== Grcc10 (Protein C10) in Rattus norvegicus ==

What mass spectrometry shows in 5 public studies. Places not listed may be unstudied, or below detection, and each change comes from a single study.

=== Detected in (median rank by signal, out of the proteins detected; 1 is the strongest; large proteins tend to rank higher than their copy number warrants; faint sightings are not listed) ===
* left ventricle | rank 1800 of 5400 (1 study)
* left atrium | rank 1900 of 5600 (1 study)
* right atrium | rank 1900 of 5700 (1 study)
* right ventricle | rank 2000 of 5300 (1 study)
* cardiomyocytes | rank 1800 of 4000 (1 study)
* visual cortex | rank 1300 of 1900 (1 study)
* cerebellar white matter | rank 2100 of 4900 (1 study)
* cerebellum molecular layer | rank 2200 of 5100 (1 study)

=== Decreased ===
* neonatal rat ventricular myocytes in culture | Tbx18 transduction vs GFP transduction | 1.3x (n=5)